Gallus gallus Tyrosine 3-monooxygenase/tryptophan 5-monooxygenase activation protein eta (YWHAH)

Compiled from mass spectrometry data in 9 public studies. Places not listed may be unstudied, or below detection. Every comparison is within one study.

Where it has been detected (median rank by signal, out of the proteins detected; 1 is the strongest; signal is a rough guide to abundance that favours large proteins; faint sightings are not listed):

  brain  rank 77 of 6300 (1 study)
  skeletal muscle  rank 100 of 1000 (1 study)
  chondrogenic micromass culture  rank 370 of 5900 (1 study)
  midbrain  rank 530 of 5800 (1 study)
  DT40 cells  rank 760 of 5100 (2 studies, 580 to 940)
  breast muscle  rank 600 of 1300 (1 study)
  liver  rank 1100 of 3300 (2 studies, 410 to 1700)
  bursa of Fabricius (Gallus gallus with Reticuloendotheliosis virus)  rank 1600 of 5600 (1 study)

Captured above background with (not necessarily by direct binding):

  pull-downs of centriolar satellites from sucrose gradient fractions of chicken DT40 cells expressing PCM1-GFP; anti-GFP pull-down of PCM1-GFP vs IgG control pull-down: 11-fold (n=5)